**rpmB (Large ribosomal subunit protein bL28), Flavobacterium johnsoniae**

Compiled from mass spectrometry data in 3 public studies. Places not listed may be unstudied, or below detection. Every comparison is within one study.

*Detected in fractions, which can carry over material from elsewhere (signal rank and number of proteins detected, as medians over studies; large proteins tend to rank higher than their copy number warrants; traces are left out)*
- cultured cells, membranes: rank 35 of 1600 (1 study)
- cultured cells, 50S ribosomal subunits: rank 11 of 80 (1 study)
- cultured cells, 70S ribosomes: rank 19 of 81 (1 study)
- cultured cells, outer membrane: rank 160 of 1800 (1 study)